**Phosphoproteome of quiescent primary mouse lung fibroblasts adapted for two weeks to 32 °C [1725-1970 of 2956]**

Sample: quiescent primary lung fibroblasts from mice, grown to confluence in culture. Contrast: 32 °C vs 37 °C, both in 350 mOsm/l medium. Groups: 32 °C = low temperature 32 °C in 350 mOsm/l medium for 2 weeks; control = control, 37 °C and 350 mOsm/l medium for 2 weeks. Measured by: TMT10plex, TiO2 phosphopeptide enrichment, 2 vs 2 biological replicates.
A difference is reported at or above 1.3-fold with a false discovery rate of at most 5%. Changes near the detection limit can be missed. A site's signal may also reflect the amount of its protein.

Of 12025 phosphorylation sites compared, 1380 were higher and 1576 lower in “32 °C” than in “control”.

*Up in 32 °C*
  Cavin1 T378, Caveolae-associated protein 1 [O54724] [1.5×, 2/2 agree]
  Myo1c S864, Unconventional myosin-Ic [Q9WTI7] [1.5×, 2/2 agree]
  Arhgap21 S42, Rho GTPase-activating protein 21 [Q6DFV3] [1.5×, 2/2 agree]
  Specc1l S386, Cytospin-A [Q2KN98] [1.5×, 2/2 agree]
  Gpbp1 S276, Vasculin [Q6NXH3] [1.5×, 2/2 agree]
  Pdlim4 S124, PDZ and LIM domain protein 4 [P70271] [1.5×, 2/2 agree]
  Pdlim7 T214 and/or T215, PDZ and LIM domain protein 7 [Q3TJD7] [1.5×, 2/2 agree]
  Bclaf1 S529, Bcl-2-associated transcription factor 1 [Q8K019] [1.5×, 2/2 agree]
  Sipa1l1 S1234, Signal-induced proliferation-associated 1-like protein 1 [Q8C0T5] [1.5×, 2/2 agree]
  Stard13 S557, StAR-related lipid transfer protein 13 [Q923Q2] [1.5×, 2/2 agree]
  Rcan1 S165, Calcipressin-1 [Q9JHG6] [1.5×, 2/2 agree]
  Ncam1 S1005, Neural cell adhesion molecule 1 [P13595] [1.5×, 2/2 agree]
  Tnik S651, Traf2 and NCK-interacting protein kinase [P83510] [1.5×, 2/2 agree]
  Eif3b T72, Eukaryotic translation initiation factor 3 subunit B [Q8JZQ9] [1.5×, 2/2 agree]
  Ehbp1l1 S240, EH domain-binding protein 1-like protein 1 [Q99MS7] [1.5×, 2/2 agree]
  Plekho2 S238, Pleckstrin homology domain-containing family O member 2 [Q8K124] [1.5×, 2/2 agree]
  Tex2 S799, Testis-expressed protein 2 [Q6ZPJ0] [1.5×, 2/2 agree]
  Synpo2 S895, Synaptopodin-2 [Q91YE8] [1.5×, 2/2 agree]
  Ivns1abp S246, Influenza virus NS1A-binding protein homolog [Q920Q8] [1.5×, 2/2 agree]
  Arhgef12 S1327, Rho guanine nucleotide exchange factor 12 [Q8R4H2] [1.5×, 2/2 agree]
  Cdh11 S757, Cadherin-11 [P55288] [1.5×, 2/2 agree]
  Rapgef1 S375, CRK SH3-binding GNRP [Q91ZZ2] [1.5×, 2/2 agree]
  Tbc1d9b S1090, TBC1 domain family member 9B [Q5SVR0] [1.5×, 2/2 agree]
  Map3k10 S767, Mitogen-activated protein kinase kinase kinase 10 [Q66L42] [1.5×, 2/2 agree]
  Myh11 S1954, Myosin-11 [O08638] [1.5×, 2/2 agree]
  Nufip2 S215, FMR1-interacting protein NUFIP2 [Q5F2E7] [1.5×, 2/2 agree]
  Akt1 T450, RAC-alpha serine/threonine-protein kinase [P31750] [1.5×, 2/2 agree]
  Rassf5 S177, Ras association domain-containing protein 5 [Q5EBH1] [1.5×, 2/2 agree]
  Ppfia1 S750, Ppfia1 protein [B2RXW8] [1.5×, 2/2 agree]
  Srsf9 S217, Serine/arginine-rich splicing factor 9 [Q9D0B0] [1.5×, 2/2 agree]
  Inadl S482, InaD-like protein [A2ADS6] [1.5×, 2/2 agree]
  Mef2d S465, Myocyte-specific enhancer factor 2D [Q63943] [1.5×, 2/2 agree]
  Cic S2299, Protein capicua homolog [Q924A2] [1.5×, 2/2 agree]
  Arhgap32 S952, Rho GTPase-activating protein 32 [Q811P8] [1.5×, 2/2 agree]
  Ppip5k2 S499, Inositol hexakisphosphate and diphosphoinositol-pentakisphosphate kinase 2 [Q6ZQB6] [1.5×, 2/2 agree]
  Snip1 S381, Smad nuclear-interacting protein 1 [Q8BIZ6] [1.5×, 2/2 agree]
  Nufip2 S213, FMR1-interacting protein NUFIP2 [Q5F2E7] [1.5×, 2/2 agree]
  Ppfibp1 S37, Liprin-beta-1 [Q8C8U0] [1.5×, 2/2 agree]
  Eif4g1 S1096, Eukaryotic translation initiation factor 4 gamma 1 [Q6NZJ6] [1.5×, 2/2 agree]
  Rgl3 S568, Ral guanine nucleotide dissociation stimulator-like 3 [Q3UYI5] [1.5×, 2/2 agree]
  Zfp217 S621, Zinc finger protein 217 [Q3U0X6] [1.5×, 2/2 agree]
  Pcm1 S65, Pericentriolar material 1 protein [Q9R0L6] [1.5×, 2/2 agree]
  Serinc3 S369, Serine incorporator 3 [Q9QZI9] [1.5×, 2/2 agree]
  Fam83h S970, Protein FAM83H [Q148V8] [1.5×, 2/2 agree]
  Prag1 S687, Inactive tyrosine-protein kinase PRAG1 [Q571I4] [1.5×, 2/2 agree]
  Chd3 S764, Chromodomain helicase DNA binding protein 3 [E9Q614] [1.5×, 2/2 agree]
  Hivep2 S2295, Transcription factor HIVEP2 [Q3UHF7] [1.5×, 2/2 agree]
  Phldb2 S490, Pleckstrin homology-like domain family B member 2 [Q8K1N2] [1.5×, 2/2 agree]
  Ibtk S1046, Inhibitor of Bruton tyrosine kinase [Q6ZPR6] [1.5×, 2/2 agree]
  Pacs2 S665, Phosphofurin acidic cluster sorting protein 2 [Q3V3Q7] [1.5×, 2/2 agree]
  Chd1 S1684, Chromodomain-helicase-DNA-binding protein 1 [P40201] [1.5×, 2/2 agree]
  Arhgef2 S955, Rho guanine nucleotide exchange factor 2 [Q60875] [1.5×, 2/2 agree]
  Iws1 S196, Protein IWS1 homolog [Q8C1D8] [1.4×, 2/2 agree]
  Tnks1bp1 S713, 182 kDa tankyrase-1-binding protein [P58871] [1.4×, 2/2 agree]
  Ahnak2 S286 [E9PYB0] [1.4×, 2/2 agree]
  Pdlim4 S134, PDZ and LIM domain protein 4 [P70271] [1.4×, 2/2 agree]
  Rnf40 S255, E3 ubiquitin-protein ligase BRE1B [Q3U319] [1.4×, 2/2 agree]
  Mef2a T480, Myocyte-specific enhancer factor 2A [Q60929] [1.4×, 2/2 agree]
  Shroom3 S439, Protein Shroom3 [Q9QXN0] [1.4×, 2/2 agree]
  Aplf S149, Aprataxin and PNK-like factor [Q9D842] [1.4×, 2/2 agree]
  Dennd2b S83 and/or S87, DENN domain-containing protein 2B [Q924W7] [1.4×, 2/2 agree]
  Trim24 S541, Transcription intermediary factor 1-alpha [Q64127] [1.4×, 2/2 agree]
  Stat3 Y705, Signal transducer and activator of transcription [P42227] [1.4×, 2/2 agree]
  Cgnl1 S1266, Cingulin-like protein 1 [Q6AW69] [1.4×, 2/2 agree]
  Ripor1 S18 and/or S20 and/or S29, Rho family-interacting cell polarization regulator 1 [Q68FE6] [1.4×, 2/2 agree]
  Znhit3 S76, Zinc finger HIT domain-containing protein 3 [Q9CQK1] [1.4×, 2/2 agree]
  Fyco1 S196, FYVE and coiled-coil domain-containing protein 1 [Q8VDC1] [1.4×, 2/2 agree]
  Nucb1 S456, Nucleobindin-1 [Q02819] [1.4×, 2/2 agree]
  Arfgap1 T135, ADP-ribosylation factor GTPase-activating protein 1 [Q9EPJ9] [1.4×, 2/2 agree]
  Huwe1 S3922, E3 ubiquitin-protein ligase HUWE1 [Q7TMY8] [1.4×, 2/2 agree]
  Eif3b S143, Eukaryotic translation initiation factor 3 subunit B [Q8JZQ9] [1.4×, 2/2 agree]
  Akap8 S320, A-kinase anchor protein 8 [Q9DBR0] [1.4×, 2/2 agree]
  Etv6 T18 and/or S22, Transcription factor ETV6 [P97360] [1.4×, 2/2 agree]
  Add1 S465, Alpha-adducin [Q9QYC0] [1.4×, 2/2 agree]
  Cgnl1 S257, Cingulin-like protein 1 [Q6AW69] [1.4×, 2/2 agree]
  Msh6 S227, DNA mismatch repair protein Msh6 [P54276] [1.4×, 2/2 agree]
  Ppp1r12a S861, Protein phosphatase 1 regulatory subunit 12A [Q9DBR7] [1.4×, 2/2 agree]
  Recql5 T771, ATP-dependent DNA helicase Q5 [Q8VID5] [1.4×, 2/2 agree]
  Dennd4a S1080, DENN domain containing 4A [E9Q8V6] [1.4×, 2/2 agree]
  Chd1 S1094, Chromodomain-helicase-DNA-binding protein 1 [P40201] [1.4×, 2/2 agree]
  Garem1 S356, GRB2-associated and regulator of MAPK protein [Q3UFT3] [1.4×, 2/2 agree]
  Nacad S1268, NAC-alpha domain-containing protein 1 [Q5SWP3] [1.4×, 2/2 agree]
  Med1 S1481, Mediator of RNA polymerase II transcription subunit 1 [Q925J9] [1.4×, 2/2 agree]
  Aak1 S729, AP2-associated protein kinase 1 [Q3UHJ0] [1.4×, 2/2 agree]
  Akt1 S126, RAC-alpha serine/threonine-protein kinase [P31750] [1.4×, 2/2 agree]
  Trip11 S1888, Thyroid hormone receptor interactor 11 [E9Q512] [1.4×, 2/2 agree]
  Cobl S272, Protein cordon-bleu [Q5NBX1] [1.4×, 2/2 agree]
  Tnks1bp1 S300, 182 kDa tankyrase-1-binding protein [P58871] [1.4×, 2/2 agree]
  Zcchc11 S245, Terminal uridylyltransferase 4 [A2A8R7] [1.4×, 2/2 agree]
  Dgkq S17, Diacylglycerol kinase theta [Q6P5E8] [1.4×, 2/2 agree]
  Micall1 T311, MICAL-like protein 1 [Q8BGT6] [1.4×, 2/2 agree]
  Fkbp15 S1108, FK506-binding protein 15 [Q6P9Q6] [1.4×, 2/2 agree]
  Map4k5 S433, Mitogen-activated protein kinase kinase kinase kinase [E9PX30] [1.4×, 2/2 agree]
  Nherf1 S289, Na(+)/H(+) exchange regulatory cofactor NHE-RF1 [P70441] [1.4×, 2/2 agree]
  Parn S575, Poly(A)-specific ribonuclease PARN [Q8VDG3] [1.4×, 2/2 agree]
  Yeats2 S534, YEATS domain-containing protein 2 [Q3TUF7] [1.4×, 2/2 agree]
  Eif3g S42, Eukaryotic translation initiation factor 3 subunit G [Q9Z1D1] [1.4×, 2/2 agree]
  Hivep2 S412, Transcription factor HIVEP2 [Q3UHF7] [1.4×, 2/2 agree]
  Akap12 S584, A-kinase anchor protein 12 [Q9WTQ5] [1.4×, 2/2 agree]
  Mark4 S438, MAP/microtubule affinity-regulating kinase 4 [Q8CIP4] [1.4×, 2/2 agree]
  Epb4.1 S763, Protein 4.1 [A0A068WAQ5] [1.4×, 2/2 agree]
  Sufu S346, Suppressor of fused homolog [Q9Z0P7] [1.4×, 2/2 agree]
  Atad2 S406, ATPase family AAA domain-containing protein 2 [Q8CDM1] [1.4×, 2/2 agree]
  Mtcl1 S1799 and/or S1801, Microtubule cross-linking factor 1 [Q3UHU5] [1.4×, 2/2 agree]
  Mrgbp S191, MRG/MORF4L-binding protein [Q9DAT2] [1.4×, 2/2 agree]
  Ptpn13 S1271 and/or S1273, Tyrosine-protein phosphatase non-receptor type 13 [Q64512] [1.4×, 2/2 agree]
  Mylk S935, Myosin light chain kinase, smooth muscle [Q6PDN3] [1.4×, 2/2 agree]
  Cep41 S121, Centrosomal protein of 41 kDa [Q99NF3] [1.4×, 2/2 agree]
  Nudt18 S322, 8-oxo-dGDP phosphatase NUDT18 [Q3U2V3] [1.4×, 2/2 agree]
  Eif4g3 S1151, Eukaryotic translation initiation factor 4 gamma 3 [Q80XI3] [1.4×, 2/2 agree]
  Pcm1 S859, Pericentriolar material 1 protein [Q9R0L6] [1.4×, 2/2 agree]
  Dst S7333, Dystonin [Q91ZU6] [1.4×, 2/2 agree]
  Iws1 S372, Protein IWS1 homolog [Q8C1D8] [1.4×, 2/2 agree]
  Pdcd4 T93, Programmed cell death protein 4 [Q61823] [1.4×, 2/2 agree]
  Akt1s1 S204, Proline-rich AKT1 substrate 1 [Q9D1F4] [1.4×, 2/2 agree]
  Ahnak2 S777 [F7DBB3] [1.4×, 2/2 agree]
  Cep170b S843, Centrosomal protein of 170 kDa protein B [Q80U49] [1.4×, 2/2 agree]
  Dhx30 T253, ATP-dependent RNA helicase DHX30 [Q99PU8] [1.4×, 2/2 agree]
  Tcof1 S83, Treacle protein [O08784] [1.4×, 2/2 agree]
  Ice1 S910, Little elongation complex subunit 1 [E9Q286] [1.4×, 2/2 agree]
  Scap S850, Sterol regulatory element-binding protein cleavage-activating protein [Q6GQT6] [1.4×, 2/2 agree]
  Eml4 S908, Echinoderm microtubule-associated protein-like 4 [Q3UMY5] [1.4×, 2/2 agree]
  Akap5 S262, A-kinase anchor protein 5 [D3YVF0] [1.4×, 2/2 agree]

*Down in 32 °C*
  Tom1 S160, Target of Myb protein 1 [O88746] [1.6×, 2/2 agree]
  Myl6 S57, Myosin light polypeptide 6 [Q60605] [1.6×, 2/2 agree]
  H2ax S140, Histone H2AX [P27661] [1.6×, 2/2 agree]
  Thrap3 S860, Thyroid hormone receptor-associated protein 3 [Q569Z6] [1.6×, 2/2 agree]
  Scel S10, Sciellin [Q9EQG3] [1.6×, 2/2 agree]
  Mtfr1l S235, Mitochondrial fission regulator 1-like [Q9CWE0] [1.6×, 2/2 agree]
  Cd2ap S404, CD2-associated protein [Q9JLQ0] [1.6×, 2/2 agree]
  Layn S286, Layilin [Q8C351] [1.6×, 2/2 agree]
  Samd8 S15, Sphingomyelin synthase-related protein 1 [Q9DA37] [1.6×, 2/2 agree]
  Pfkfb3 T471, 6-phosphofructo-2-kinase/fructose-2,6-biphosphatase 3 [A2AUP3] [1.6×, 2/2 agree]
  Hnrnpu S58, Heterogeneous nuclear ribonucleoprotein U [Q8VEK3] [1.6×, 2/2 agree]
  Shroom2 S328, Protein Shroom2 [A2ALU4] [1.6×, 2/2 agree]
  Itprid2 S441, Protein ITPRID2 [Q922B9] [1.6×, 2/2 agree]
  Marcks S140, Myristoylated alanine-rich C-kinase substrate [P26645] [1.6×, 2/2 agree]
  Phf14 S523, PHD finger protein 14 [Q9D4H9] [1.6×, 2/2 agree]
  Cep170b S1166, Centrosomal protein of 170 kDa protein B [Q80U49] [1.6×, 2/2 agree]
  Eif4b S207, Eukaryotic translation initiation factor 4B [Q8BGD9] [1.6×, 2/2 agree]
  Shc1 S139, SHC-transforming protein 1 [P98083] [1.6×, 2/2 agree]
  Mast4 S2206, Microtubule-associated serine/threonine-protein kinase 4 [Q811L6] [1.6×, 2/2 agree]
  Srrm2 S1649, Serine/arginine repetitive matrix protein 2 [Q8BTI8] [1.6×, 2/2 agree]
  Dhx38 S287, Pre-mRNA-splicing factor ATP-dependent RNA helicase PRP16 [Q80X98] [1.6×, 2/2 agree]
  Mff T112, Mitochondrial fission factor [Q6PCP5] [1.6×, 2/2 agree]
  Rps29 S9, Small ribosomal subunit protein uS14 [P62274] [1.6×, 2/2 agree]
  Rnf169 S234 and/or S236, E3 ubiquitin-protein ligase RNF169 [E9Q7F2] [1.6×, 2/2 agree]
  Mvb12a S161, Multivesicular body subunit 12A [Q78HU3] [1.6×, 2/2 agree]
  Spen S647, Msx2-interacting protein [Q62504] [1.6×, 2/2 agree]
  Mtdh S297, Protein LYRIC [Q80WJ7] [1.6×, 2/2 agree]
  Srgap3 S1078 and/or T1082, SLIT-ROBO Rho GTPase-activating protein 3 [Q812A2] [1.6×, 2/2 agree]
  Usp9x S593, Ubiquitin carboxyl-terminal hydrolase [P70398] [1.6×, 2/2 agree]
  Psma5 S16, Proteasome subunit alpha type [Q9Z2U1] [1.6×, 2/2 agree]
  Cdv3 S51, Protein CDV3 [Q4VAA2] [1.6×, 2/2 agree]
  Micall2 S936, MICAL-like protein 2 [Q3TN34] [1.6×, 2/2 agree]
  Wdr44 S405, WD repeat-containing protein 44 [Q6NVE8] [1.6×, 2/2 agree]
  Csnk2a1 S287, Casein kinase II subunit alpha [Q60737] [1.6×, 2/2 agree]
  Cep170b S490, Centrosomal protein of 170 kDa protein B [Q80U49] [1.6×, 2/2 agree]
  Plvap S4, Plasmalemma vesicle-associated protein [Q91VC4] [1.6×, 2/2 agree]
  Camk2g S384, Calcium/calmodulin-dependent protein kinase type II subunit gamma [Q923T9] [1.6×, 2/2 agree]
  Myh9 S1714, Myosin-9 [Q8VDD5] [1.6×, 2/2 agree]
  Rheb S130, GTP-binding protein Rheb [Q921J2] [1.6×, 2/2 agree]
  Gzf1 S265, GDNF-inducible zinc finger protein 1 [Q4VBD9] [1.6×, 2/2 agree]
  Mia3 S1917, Transport and Golgi organization protein 1 homolog [Q8BI84] [1.6×, 2/2 agree]
  Map1b S933, Microtubule-associated protein 1B [P14873] [1.6×, 2/2 agree]
  Top2b S1563, DNA topoisomerase 2-beta [Q64511] [1.6×, 2/2 agree]
  Casp3 S26, Caspase-3 [P70677] [1.6×, 2/2 agree]
  Ccdc6 S318, Coiled-coil domain-containing protein 6 [D3YZP9] [1.6×, 2/2 agree]
  Eif4b S406, Eukaryotic translation initiation factor 4B [Q8BGD9] [1.6×, 2/2 agree]
  Cbx8 T237, Chromobox protein homolog 8 [Q9QXV1] [1.6×, 2/2 agree]
  Dek S312, Protein DEK [Q7TNV0] [1.6×, 2/2 agree]
  Macf1 S280, Microtubule-actin cross-linking factor 1 [B1ARU4] [1.6×, 2/2 agree]
  Prkar2a S96, cAMP-dependent protein kinase type II-alpha regulatory subunit [P12367] [1.6×, 2/2 agree]
  5031439G07Rik S311, RIKEN cDNA 5031439G07 gene [B1APX2] [1.6×, 2/2 agree]
  Fscn1 S39, Fascin [Q61553] [1.6×, 2/2 agree]
  Haus6 S29, Uncharacterized protein [Q8CB73] [1.6×, 2/2 agree]
  Haus6 S262, Uncharacterized protein [Q8CB73] [1.6×, 2/2 agree]
  Ppm1h S123, Protein phosphatase 1H [Q3UYC0] [1.6×, 2/2 agree]
  Hectd4 T1500, HECT domain E3 ubiquitin protein ligase 4 [E9Q2E4] [1.6×, 2/2 agree]
  Irs2 S744, Insulin receptor substrate 2 [P81122] [1.6×, 2/2 agree]
  2900026A02Rik S823, RIKEN cDNA 2900026A02 gene [A0A1B0GR85] [1.6×, 2/2 agree]
  Pla2g4a S730, Cytosolic phospholipase A2 [P47713] [1.6×, 2/2 agree]
  Bod1l S1364, Biorientation of chromosomes in cell division protein 1-like 1 [E9Q6J5] [1.6×, 2/2 agree]
  F11r T286, Junctional adhesion molecule A [O88792] [1.6×, 2/2 agree]
  Ksr1 S838, Kinase suppressor of Ras 1 [Q61097] [1.6×, 2/2 agree]
  Lmnb2 S427, Lamin-B2 [P21619] [1.6×, 2/2 agree]
  Ttc1 S69, Tetratricopeptide repeat protein 1 [Q91Z38] [1.6×, 2/2 agree]
  Tp53bp1 S983, TP53-binding protein 1 [P70399] [1.6×, 2/2 agree]
  Gorasp2 S418, Golgi reassembly-stacking protein 2 [Q99JX3] [1.6×, 2/2 agree]
  Unkl S15, Putative E3 ubiquitin-protein ligase UNKL [Q5FWH2] [1.6×, 2/2 agree]
  Nfat5 S618, Nuclear factor of activated T-cells 5 [Q9WV30] [1.6×, 2/2 agree]
  Iscu S15, Iron-sulfur cluster assembly enzyme ISCU [Q9D7P6] [1.6×, 2/2 agree]
  Ahnak S2985, AHNAK nucleoprotein [E9Q616] [1.6×, 2/2 agree]
  Phactr4 S145, Phosphatase and actin regulator 4 [Q501J7] [1.6×, 2/2 agree]
  Map1b T1945, Microtubule-associated protein 1B [P14873] [1.6×, 2/2 agree]
  Hspa4l T545, Heat shock 70 kDa protein 4L [P48722] [1.6×, 2/2 agree]
  Znrf2 S141 and/or S147, E3 ubiquitin-protein ligase ZNRF2 [Q71FD5] [1.6×, 2/2 agree]
  Hmga1 S36, High mobility group protein HMG-I/HMG-Y [P17095] [1.6×, 2/2 agree]
  Ubap2l S436, Ubiquitin-associated protein 2-like [Q80X50] [1.6×, 2/2 agree]
  Arhgap22 S424, Rho GTPase-activating protein 22 [Q8BL80] [1.6×, 2/2 agree]
  Ate1 S166, Arginyl-tRNA--protein transferase 1 [Q9Z2A5] [1.6×, 2/2 agree]
  Pak2 S141, Serine/threonine-protein kinase PAK 2 [Q8CIN4] [1.6×, 2/2 agree]
  Prkab2 S107, 5'-AMP-activated protein kinase subunit beta-2 [Q6PAM0] [1.6×, 2/2 agree]
  Kiaa0754 S200, Microtubule-actin crosslinking factor 1 [A0A286YD76] [1.6×, 2/2 agree]
  Bod1l S2777, Biorientation of chromosomes in cell division protein 1-like 1 [E9Q6J5] [1.6×, 2/2 agree]
  Cpne1 S53, Copine-1 [Q8C166] [1.6×, 2/2 agree]
  Haus6 S124, Uncharacterized protein [Q8CB73] [1.6×, 2/2 agree]
  Pabir1 S59, P2R1A-PPP2R2A-interacting phosphatase regulator 1 [Q9DB52] [1.6×, 2/2 agree]
  Cep170b S1186, Centrosomal protein of 170 kDa protein B [Q80U49] [1.6×, 2/2 agree]
  Parva S8, Alpha-parvin [Q9EPC1] [1.6×, 2/2 agree]
  Mapk1 T183, Mitogen-activated protein kinase 1 [P63085] [1.6×, 2/2 agree]
  Atrx S1224, Transcriptional regulator ATRX [Q61687] [1.6×, 2/2 agree]
  Carmil1 S1198, F-actin-uncapping protein LRRC16A [Q6EDY6] [1.6×, 2/2 agree]
  Alkbh5 S253, RNA demethylase ALKBH5 [Q3TSG4] [1.6×, 2/2 agree]
  Ppp1r12a S507, Protein phosphatase 1 regulatory subunit 12A [Q9DBR7] [1.6×, 2/2 agree]
  Eef1b S90, Elongation factor 1-beta [O70251] [1.6×, 2/2 agree]
  Ndufa2 S59, NADH dehydrogenase [ubiquinone] 1 alpha subcomplex subunit 2 [Q9CQ75] [1.6×, 2/2 agree]
  Gm17669 S138, 60S ribosomal protein L29 [F6QL70] [1.6×, 2/2 agree]
  Top2a S4, DNA topoisomerase 2-alpha [Q01320] [1.6×, 2/2 agree]
  Rfx5 S535, DNA-binding protein Rfx5 [Q9JL61] [1.6×, 2/2 agree]
  Shroom2 S236, Protein Shroom2 [A2ALU4] [1.6×, 2/2 agree]
  Map3k1 S261, Mitogen-activated protein kinase kinase kinase 1 [P53349] [1.6×, 2/2 agree]
  Tmem154 S177, Transmembrane protein 154 [Q8C4Q9] [1.6×, 2/2 agree]
  Bsdc1 S384, BSD domain-containing protein 1 [Q80Y55] [1.6×, 2/2 agree]
  Mtfr1l S38, Mitochondrial fission regulator 1-like [Q9CWE0] [1.6×, 2/2 agree]
  Pum2 S177, Pumilio homolog 2 [Q80U58] [1.6×, 2/2 agree]
  Chd2 S1727, Chromodomain-helicase-DNA-binding protein 2 [E9PZM4] [1.6×, 2/2 agree]
  Nr3c1 T168, Glucocorticoid receptor [P06537] [1.6×, 2/2 agree]
  Wac S53, WW domain-containing adapter protein with coiled-coil [Q924H7] [1.6×, 2/2 agree]
  Crebzf S49, CREB/ATF bZIP transcription factor [Q91ZR3] [1.6×, 2/2 agree]
  Ptbp1 S139, Polypyrimidine tract-binding protein 1 [P17225] [1.6×, 2/2 agree]
  Spast T301, Spastin [Q9QYY8] [1.6×, 2/2 agree]
  Hcfc1 S666, Host cell factor 1 [Q61191] [1.6×, 2/2 agree]
  Tecr S58, Very-long-chain enoyl-CoA reductase [Q9CY27] [1.6×, 2/2 agree]
  Nup98 T670, Nuclear pore complex protein Nup98-Nup96 [Q6PFD9] [1.6×, 2/2 agree]
  Znf318 S1032, Zinc finger protein 318 [Q99PP2] [1.6×, 2/2 agree]
  Flna S1946, Filamin-A [Q8BTM8] [1.6×, 2/2 agree]
  Usp14 T235, Ubiquitin carboxyl-terminal hydrolase [Q9JMA1] [1.6×, 2/2 agree]
  Q6PIU9 S115, Uncharacterized protein FLJ45252 homolog [1.6×, 2/2 agree]
  Pou2f1 T387, POU domain protein [P25425] [1.6×, 2/2 agree]
  Jmjd6 S381, Bifunctional arginine demethylase and lysyl-hydroxylase JMJD6 [Q9ERI5] [1.6×, 2/2 agree]
  Sqstm1 S24, Sequestosome-1 [Q64337] [1.6×, 2/2 agree]
  Rad23a S123, UV excision repair protein RAD23 homolog A [P54726] [1.6×, 2/2 agree]
  Pacs1 S517, Phosphofurin acidic cluster sorting protein 1 [Q8K212] [1.6×, 2/2 agree]
  Srsf2 S26, Serine/arginine-rich splicing factor 2 [Q62093] [1.6×, 2/2 agree]
  Spen S758 and/or S762 and/or S771, Msx2-interacting protein [Q62504] [1.6×, 2/2 agree]